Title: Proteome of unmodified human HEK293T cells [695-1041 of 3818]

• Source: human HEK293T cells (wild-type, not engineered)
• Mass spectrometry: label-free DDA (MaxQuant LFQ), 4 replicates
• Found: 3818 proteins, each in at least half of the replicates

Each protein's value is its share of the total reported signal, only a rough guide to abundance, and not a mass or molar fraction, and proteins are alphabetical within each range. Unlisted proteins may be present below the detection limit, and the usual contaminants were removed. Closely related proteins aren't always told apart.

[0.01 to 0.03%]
• AASDHPPT, L-aminoadipate-semialdehyde dehydrogenase-phosphopantetheinyl transferase
• ABCF1, ATP-binding cassette sub-family F member 1
• ABCF2, ATP-binding cassette sub-family F member 2
• ABHD10, Palmitoyl-protein thioesterase ABHD10, mitochondrial
• ACOT7, Cytosolic acyl coenzyme A thioester hydrolase
• ACTL6A, Actin-like protein 6A
• ACTR2, Actin-related protein 2
• AFDN, Afadin
• AGK, Acylglycerol kinase, mitochondrial
• AIP, AH receptor-interacting protein
• AKR1A1, Aldo-keto reductase family 1 member A1
• AKR7A2, Aflatoxin B1 aldehyde reductase member 2
• ALDH1B1, Aldehyde dehydrogenase X, mitochondrial
• ALDH2, Aldehyde dehydrogenase, mitochondrial
• ALDOC, Fructose-bisphosphate aldolase C
• ANXA7, Annexin A7
• AP2A2, AP-2 complex subunit alpha-2
• APEH, Acylamino-acid-releasing enzyme
• ARL3, ADP-ribosylation factor-like protein 3
• ARPC1A, Actin-related protein 2/3 complex subunit 1A
• ARPC4, Actin-related protein 2/3 complex subunit 4
• ATAD3A, ATPase family AAA domain-containing protein 3A
• ATP1B3, Sodium/potassium-transporting ATPase subunit beta-3
• ATP5F1C, ATP synthase F(1) complex subunit gamma, mitochondrial
• ATP5PB, ATP synthase peripheral stalk subunit b, mitochondrial
• ATP5PD, ATP synthase peripheral stalk subunit d, mitochondrial
• ATP6V1A, V-type proton ATPase catalytic subunit A
• ATXN2L, Ataxin-2-like protein
• B4DLN1, Mitochondrial dicarboxylate carrier
• BAG6, Large proline-rich protein BAG6
• BCAP31, B-cell receptor-associated protein 31
• BLMH, Bleomycin hydrolase
• BOLA2, BolA-like protein 2
• BPNT1, 3'(2'),5'-bisphosphate nucleotidase 1
• BRIX1, Ribosome biogenesis protein BRX1 homolog
• BZW1, eIF5-mimic protein 2
• BZW2, eIF5-mimic protein 1
• CAPRIN1, Caprin-1
• CBX1, Chromobox protein homolog 1
• CCAR2, Cell cycle and apoptosis regulator protein 2
• CCDC124, Coiled-coil domain-containing protein 124
• CD81, CD81 antigen
• CDC37, Hsp90 co-chaperone Cdc37
• CDV3, Protein CDV3 homolog
• CFL2, Cofilin-2
• CHCHD3, MICOS complex subunit MIC19
• CHERP, Calcium homeostasis endoplasmic reticulum protein
• CHMP4B, Charged multivesicular body protein 4b
• CNBP, CCHC-type zinc finger nucleic acid binding protein
• CNP, 2',3'-cyclic-nucleotide 3'-phosphodiesterase
• CNPY2, Protein canopy homolog 2
• COMT, Catechol O-methyltransferase
• COPE, Coatomer subunit epsilon
• COPG1, Coatomer subunit gamma-1
• COPS2, COP9 signalosome complex subunit 2
• COPS3, COP9 signalosome complex subunit 3
• COPS4, COP9 signalosome complex subunit 4
• CORO1C, Coronin-1C
• COX4I1, Cytochrome c oxidase subunit 4 isoform 1, mitochondrial
• COX5B, Cytochrome c oxidase subunit 5B, mitochondrial
• COX6B1, Cytochrome c oxidase subunit 6B1
• CPOX, Oxygen-dependent coproporphyrinogen-III oxidase, mitochondrial
• CPSF6, Cleavage and polyadenylation specificity factor subunit 6
• CSNK2B, Casein kinase II subunit beta
• CTBP1, C-terminal-binding protein 1
• CTNNA1, Catenin alpha-1
• CTNND1, Catenin delta-1
• CUL1, Cullin-1
• CYC1, Cytochrome c1, heme protein, mitochondrial
• CYFIP1, Cytoplasmic FMR1-interacting protein 1
• DARS2, Aspartate--tRNA ligase, mitochondrial
• DDX18, ATP-dependent RNA helicase DDX18
• DDX19A/DDX19B, ATP-dependent RNA helicase DDX19A
• DDX46, Probable ATP-dependent RNA helicase DDX46
• DHX30, ATP-dependent RNA helicase DHX30
• DIAPH1, Protein diaphanous homolog 1
• DLAT, Dihydrolipoyllysine-residue acetyltransferase component of pyruvate dehydrogenase complex, mitochondrial
• DLST, Dihydrolipoyllysine-residue succinyltransferase component of 2-oxoglutarate dehydrogenase complex, mitochondrial
• DNAJB1, DnaJ homolog subfamily B member 1
• DNAJC7, DnaJ homolog subfamily C member 7
• DNM1L, Dynamin-1-like protein
• DNMT1, DNA (cytosine-5)-methyltransferase 1
• DNPH1, 5-hydroxymethyl-dUMP N-hydrolase
• DPYSL2, Dihydropyrimidinase-related protein 2
• DPYSL5, Dihydropyrimidinase-related protein 5
• DSG2, Desmoglein-2
• DTYMK, Thymidylate kinase
• DYNC1I2, Cytoplasmic dynein 1 intermediate chain 2
• DYNC1LI1, Cytoplasmic dynein 1 light intermediate chain 1
• DYNLRB1/DYNLRB2, Dynein light chain roadblock-type 1
• ECH1, Delta(3,5)-Delta(2,4)-dienoyl-CoA isomerase, mitochondrial
• ECI1, Enoyl-CoA delta isomerase 1, mitochondrial
• EDC4, Enhancer of mRNA-decapping protein 4
• EDF1, Endothelial differentiation-related factor 1
• EEF1A2, Elongation factor 1-alpha 2
• EEF1E1, Eukaryotic translation elongation factor 1 epsilon-1
• EIF1, Eukaryotic translation initiation factor 1
• EIF1AX/EIF1AY, Eukaryotic translation initiation factor 1A, X-chromosomal
• EIF3H, Eukaryotic translation initiation factor 3 subunit H
• EIF3K, Eukaryotic translation initiation factor 3 subunit K
• EIF4E, Eukaryotic translation initiation factor 4E
• EIF4G2, Eukaryotic translation initiation factor 4 gamma 2
• EIF6, Eukaryotic translation initiation factor 6
• ELAC2, Zinc phosphodiesterase ELAC protein 2
• ELOC, Elongin-C
• EMD, Emerin
• ENAH, Protein enabled homolog
• ENSA, Alpha-endosulfine
• EPB41, Protein 4.1
• ERLIN2, Erlin-2
• ERO1A, ERO1-like protein alpha
• ERP44, Endoplasmic reticulum resident protein 44
• EWSR1, RNA-binding protein EWS
• FAF2, FAS-associated factor 2
• FERMT2, Fermitin family homolog 2
• FLOT1, Flotillin-1
• FSCN1, Fascin
• FUBP3, Far upstream element-binding protein 3
• G3BP2, Ras GTPase-activating protein-binding protein 2
• G6PD, Glucose-6-phosphate 1-dehydrogenase
• GLA, Alpha-galactosidase A
• GNAI2, Guanine nucleotide-binding protein G(i) subunit alpha-2
• GNB2, Guanine nucleotide-binding protein G(I)/G(S)/G(T) subunit beta-2
• GNL3, Guanine nucleotide-binding protein-like 3
• GPS1, COP9 signalosome complex subunit 1
• GRB2, Growth factor receptor-bound protein 2
• GSTM2, Glutathione S-transferase Mu 2
• GSTM3, Glutathione S-transferase Mu 3
• HARS1, Histidine--tRNA ligase, cytoplasmic
• HBS1L, HBS1-like protein
• HDAC1, Histone deacetylase 1
• HDGFL2, Hepatoma-derived growth factor-related protein 2
• HDHD5, Haloacid dehalogenase-like hydrolase domain-containing 5
• HINT2, Adenosine 5'-monophosphoramidase HINT2
• HK2, Hexokinase-2
• HMGCS1, Hydroxymethylglutaryl-CoA synthase, cytoplasmic
• HMGN5, High mobility group nucleosome-binding domain-containing protein 5
• HNRNPH2, Heterogeneous nuclear ribonucleoprotein H2
• HNRNPUL1, Heterogeneous nuclear ribonucleoprotein U-like protein 1
• HSD17B12, Very-long-chain 3-oxoacyl-CoA reductase
• HSPB1, Heat shock protein beta-1
• IDH1, Isocitrate dehydrogenase [NADP] cytoplasmic
• IDH3B, Isocitrate dehydrogenase [NAD] subunit beta, mitochondrial
• IDI1, Isopentenyl-diphosphate Delta-isomerase 1
• IPO4, Importin-4
• IPO9, Importin-9
• JPT1, Jupiter microtubule associated homolog 1
• JPT2, Jupiter microtubule associated homolog 2
• KCTD12, BTB/POZ domain-containing protein KCTD12
• KLC1, Kinesin light chain 1
• KPNA6, Importin subunit alpha-7
• LARP1, La-related protein 1
• LBR, Delta(14)-sterol reductase LBR
• LETM1, Mitochondrial proton/calcium exchanger protein
• LMAN1, Protein ERGIC-53
• LONP1, Lon protease homolog, mitochondrial
• LSM2, U6 snRNA-associated Sm-like protein LSm2
• LSM8, U6 snRNA-associated Sm-like protein LSm8
• LUC7L3, Luc7-like protein 3
• MAGED2, Melanoma-associated antigen D2
• MANF, Mesencephalic astrocyte-derived neurotrophic factor
• MAP1B, Microtubule-associated protein 1B
• MAP2K2, Dual specificity mitogen-activated protein kinase kinase 2
• MAPK1, Mitogen-activated protein kinase 1
• MAT2B, Methionine adenosyltransferase 2 subunit beta
• MCMBP, Mini-chromosome maintenance complex-binding protein
• MRE11, Double-strand break repair protein MRE11
• MRI1, Methylthioribose-1-phosphate isomerase
• MSH6, DNA mismatch repair protein Msh6
• MT-CO2, Cytochrome c oxidase subunit 2
• MTA2, Metastasis-associated protein MTA2
• MTAP, S-methyl-5'-thioadenosine phosphorylase
• MTCH2, Mitochondrial carrier homolog 2
• MTHFD2, Bifunctional methylenetetrahydrofolate dehydrogenase/cyclohydrolase, mitochondrial
• NAA10, N-alpha-acetyltransferase 10
• NAE1, NEDD8-activating enzyme E1 regulatory subunit
• NAMPT, Nicotinamide phosphoribosyltransferase
• NCAPD2, Condensin complex subunit 1
• NCAPG, Condensin complex subunit 3
• NCAPH, Condensin complex subunit 2
• NCBP1, Nuclear cap-binding protein subunit 1
• NDUFA8, NADH dehydrogenase [ubiquinone] 1 alpha subcomplex subunit 8
• NDUFS1, NADH-ubiquinone oxidoreductase 75 kDa subunit, mitochondrial
• NDUFS3, NADH dehydrogenase [ubiquinone] iron-sulfur protein 3, mitochondrial
• NDUFV1, NADH dehydrogenase [ubiquinone] flavoprotein 1, mitochondrial
• NEFM, Neurofilament medium polypeptide
• NMT1, Glycylpeptide N-tetradecanoyltransferase 1
• NNT, NAD(P) transhydrogenase, mitochondrial
• NOP58, Nucleolar protein 58
• NSFL1C, NSFL1 cofactor p47
• NTPCR, Cancer-related nucleoside-triphosphatase
• NUCKS1, Nuclear ubiquitous casein and cyclin-dependent kinase substrate 1
• NUP153, Nuclear pore complex protein Nup153
• NUP155, Nuclear pore complex protein Nup155
• NUP205, Nuclear pore complex protein Nup205
• NUP210, Nuclear pore membrane glycoprotein 210
• P4HA1, Prolyl 4-hydroxylase subunit alpha-1
• PABPN1/BCL2L2, Polyadenylate-binding protein 2
• PAFAH1B1, Platelet-activating factor acetylhydrolase IB subunit beta
• PAFAH1B3, Platelet-activating factor acetylhydrolase IB subunit alpha1
• PAK2, Serine/threonine-protein kinase PAK 2
• PCK2, Phosphoenolpyruvate carboxykinase [GTP], mitochondrial
• PCNP, PEST proteolytic signal-containing nuclear protein
• PDAP1, 28 kDa heat- and acid-stable phosphoprotein
• PDCD11, Protein RRP5 homolog
• PES1, Pescadillo homolog
• PFKP, ATP-dependent 6-phosphofructokinase, platelet type
• PGAM5, Serine/threonine-protein phosphatase PGAM5, mitochondrial
• PGLS, 6-phosphogluconolactonase
• PHF6, PHD finger protein 6
• PIN1, Peptidyl-prolyl cis-trans isomerase NIMA-interacting 1
• PITRM1, Presequence protease, mitochondrial
• PNN, Pinin
• POLD1, DNA polymerase delta catalytic subunit
• POLR2B, DNA-directed RNA polymerase II subunit RPB2
• PPAT, Amidophosphoribosyltransferase
• PPID, Peptidyl-prolyl cis-trans isomerase D
• PPIH, Peptidyl-prolyl cis-trans isomerase H
• PPM1G, Protein phosphatase 1G
• PPP1R8, Nuclear inhibitor of protein phosphatase 1
• PPP5C, Serine/threonine-protein phosphatase 5
• PREP, Prolyl endopeptidase
• PRKAR2A, cAMP-dependent protein kinase type II-alpha regulatory subunit
• PRPF4, U4/U6 small nuclear ribonucleoprotein Prp4
• PRPF6, Pre-mRNA-processing factor 6
• PRPSAP2, Phosphoribosyl pyrophosphate synthase-associated protein 2
• PRRC2C, Protein PRRC2C
• PSMB3, Proteasome subunit beta type-3
• PSMB4, Proteasome subunit beta type-4
• PSMB7, Proteasome subunit beta type-7
• PSMD12, 26S proteasome non-ATPase regulatory subunit 12
• PSMD14, 26S proteasome non-ATPase regulatory subunit 14
• PSMD8, 26S proteasome non-ATPase regulatory subunit 8
• PSME1, Proteasome activator complex subunit 1
• PSME3, Proteasome activator complex subunit 3
• PSPC1, Paraspeckle component 1
• PTMS, Parathymosin
• PTPN11, Tyrosine-protein phosphatase non-receptor type 11
• PYCR2, Pyrroline-5-carboxylate reductase 2
• RAB14, Ras-related protein Rab-14
• RAB2A, Ras-related protein Rab-2A
• RAB5C, Ras-related protein Rab-5C
• RAB6A, Ras-related protein Rab-6A
• RAC1/RAC2, Ras-related C3 botulinum toxin substrate 1
• RALY, RNA-binding protein Raly
• RAVER1, Ribonucleoprotein PTB-binding 1
• RBM25, RNA-binding protein 25
• RBM26, RNA-binding protein 26
• RBM3, RNA-binding protein 3
• RCN2, Reticulocalbin-2
• RDX, Radixin
• RPL29, Large ribosomal subunit protein eL29
• RPL35, Large ribosomal subunit protein uL29
• RPL36A, Large ribosomal subunit protein eL42
• RPL37A, Large ribosomal subunit protein eL43
• RPRD1A, Regulation of nuclear pre-mRNA domain-containing protein 1A
• RPS10, Small ribosomal subunit protein eS10
• RPS24, Small ribosomal subunit protein eS24
• RRBP1, Ribosome-binding protein 1
• RRM2, Ribonucleoside-diphosphate reductase subunit M2
• RTRAF, RNA transcription, translation and transport factor protein
• SAR1A, Small COPII coat GTPase SAR1A
• SART3, Spliceosome associated factor 3, U4/U6 recycling protein
• SBDS, Ribosome maturation protein SBDS
• SCAMP3, Secretory carrier-associated membrane protein 3
• SCP2, Sterol carrier protein 2
• SCRIB, Protein scribble homolog
• SDHB, Succinate dehydrogenase [ubiquinone] iron-sulfur subunit, mitochondrial
• SEC13, Protein SEC13 homolog
• SEC22B, Vesicle-trafficking protein SEC22b
• SEC23A, Protein transport protein Sec23A
• SEC31A, Protein transport protein Sec31A
• SEPTIN11, Septin-11
• SEPTIN9, Septin-9
• SERPINB6, Serpin B6
• SF3A2, Splicing factor 3A subunit 2
• SGTA, Small glutamine-rich tetratricopeptide repeat-containing protein alpha
• SKP1, S-phase kinase-associated protein 1
• SLC16A1, Monocarboxylate transporter 1
• SLC1A5, Neutral amino acid transporter B(0)
• SLC25A13, Electrogenic aspartate/glutamate antiporter SLC25A13, mitochondrial
• SLC25A24, Mitochondrial adenyl nucleotide antiporter SLC25A24
• SLIRP, SRA stem-loop-interacting RNA-binding protein, mitochondrial
• SMARCA5, SWI/SNF-related matrix-associated actin-dependent regulator of chromatin subfamily A member 5
• SNRPC, U1 small nuclear ribonucleoprotein C
• SNRPD1, Small nuclear ribonucleoprotein Sm D1
• SNRPGP15/SNRPG, Putative small nuclear ribonucleoprotein G-like protein 15
• SNU13, NHP2-like protein 1
• SNW1, SNW domain-containing protein 1
• SNX2, Sorting nexin-2
• SORD, Sorbitol dehydrogenase
• SPAG9, C-Jun-amino-terminal kinase-interacting protein 4
• SRI, Sorcin
• SRP54, Signal recognition particle subunit SRP54
• SRP68, Signal recognition particle subunit SRP68
• SRSF10, Serine/arginine-rich splicing factor 10
• SRSF11, Serine/arginine-rich splicing factor 11
• SRSF2, Serine/arginine-rich splicing factor 2
• SRSF6, Serine/arginine-rich splicing factor 6
• STAU1, Double-stranded RNA-binding protein Staufen homolog 1
• SUGT1, Protein SGT1 homolog
• SUMO1, Small ubiquitin-related modifier 1
• TAF15, TATA-binding protein-associated factor 2N
• TARS2, Threonine--tRNA ligase, mitochondrial
• TBCB, Tubulin-folding cofactor B
• TBCE, Tubulin-specific chaperone E
• TBL3, Transducin beta-like protein 3
• TFRC, Transferrin receptor protein 1
• TIMM13, Mitochondrial import inner membrane translocase subunit Tim13
• TIMM44, Mitochondrial import inner membrane translocase subunit TIM44
• TIPRL, TIP41-like protein
• TOMM70, Mitochondrial import receptor subunit TOM70
• TOP1, DNA topoisomerase 1
• TOP2B, DNA topoisomerase 2-beta
• TP53, Cellular tumor antigen p53
• TPD52L2, Tumor protein D54
• TPM4, Tropomyosin alpha-4 chain
• TTC1, Tetratricopeptide repeat protein 1
• TUBA1C, Tubulin alpha-1C chain
• TXLNA, Alpha-taxilin
• TXNDC17, Thioredoxin domain-containing protein 17
• U2SURP, U2 snRNP-associated SURP motif-containing protein
• UBA6, Ubiquitin-like modifier-activating enzyme 6
• UBE2D2, Ubiquitin-conjugating enzyme E2 D2
• UBE2M, NEDD8-conjugating enzyme Ubc12
• UBE2O, (E3-independent) E2 ubiquitin-conjugating enzyme
• UBE2V2, Ubiquitin-conjugating enzyme E2 variant 2
• UCHL3, Ubiquitin carboxyl-terminal hydrolase isozyme L3
• UCHL5, Ubiquitin carboxyl-terminal hydrolase isozyme L5
• UMPS, Uridine 5'-monophosphate synthase
• UNC45A, Protein unc-45 homolog A
• UQCRFS1/UQCRFS1P1, Cytochrome b-c1 complex subunit Rieske, mitochondrial
• UQCRH/UQCRHL, Cytochrome b-c1 complex subunit 6, mitochondrial
• USO1, General vesicular transport factor p115
• USP10, Ubiquitin carboxyl-terminal hydrolase 10
• USP7, Ubiquitin carboxyl-terminal hydrolase 7
• USP9X, Ubiquitin carboxyl-terminal hydrolase 9X
• VBP1, Prefoldin subunit 3
• VPS29, Vacuolar protein sorting-associated protein 29
• WDR36, WD repeat-containing protein 36
• WDR77, Methylosome protein WDR77
• XPNPEP1, Xaa-Pro aminopeptidase 1
• XPO5, Exportin-5
• XRN2, 5'-3' exoribonuclease 2
• YBX3, Y-box-binding protein 3
• YTHDF2, YTH domain-containing family protein 2
• ZNF326, DBIRD complex subunit ZNF326